## Uncharacterized protein DKFZp434B061 (Q9UF83), Homo sapiens

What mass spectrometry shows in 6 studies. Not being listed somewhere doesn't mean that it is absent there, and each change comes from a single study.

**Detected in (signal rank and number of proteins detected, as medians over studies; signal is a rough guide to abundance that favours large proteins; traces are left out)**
  D283 Med cells: no. 4300 of 9600 (1 study)
  MDA-MB-231 cells: no. 4500 of 7700 (1 study)
  JJN-3 cells: no. 5600 of 8400 (1 study)

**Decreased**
  palbociclib (7 days) vs DMSO, in serum-containing medium [human MDA-MB-231 breast cancer cells]: 1.9-fold (n=2)
  palbociclib (7 days) vs DMSO, serum-free medium for the last 24 h [human MDA-MB-231 breast cancer cells]: 1.6-fold (n=3)

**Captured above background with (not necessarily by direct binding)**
  anti-SND1 pull-down vs IgG, uninfected cells [co-immunoprecipitations from human A549-ACE2 cells]: 2.8-fold (n=2)
  anti-SND1 pull-down vs IgG, SARS-CoV-2 infected cells [co-immunoprecipitations from human A549-ACE2 cells]: 2.2-fold (n=2)
  AS25 monobody pull-down vs HA4 Y87A control monobody pull-down [streptavidin pull-downs with biotinylated monobodies from human K562 cell lysate]: quantified only in AS25 (n=3)

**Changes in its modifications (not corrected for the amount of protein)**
  S186 phosphorylation (Q9UF83): Prostetin (250 nM, 1 h) vs DMSO, both stimulated with bFGF [human D425 medulloblastoma cells]: 1.6-fold lower (n=3)